Title: LOC100058290 Glutathione S-transferase, Equus caballus

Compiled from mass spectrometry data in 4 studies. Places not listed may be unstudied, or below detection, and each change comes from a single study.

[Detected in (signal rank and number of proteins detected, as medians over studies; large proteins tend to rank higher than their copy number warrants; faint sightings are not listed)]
- right atrium — #47 of 3000 (1 study)
- left ventricle — #47 of 2700 (1 study)
- left atrium — #180 of 2800 (2 studies, 42 to 320)
- common digital extensor tendon — #460 of 3800 (1 study)
- superficial digital flexor tendon — #580 of 4600 (1 study)
- deep digital flexor tendon — #560 of 3900 (1 study)
- articular cartilage — #750 of 3000 (1 study)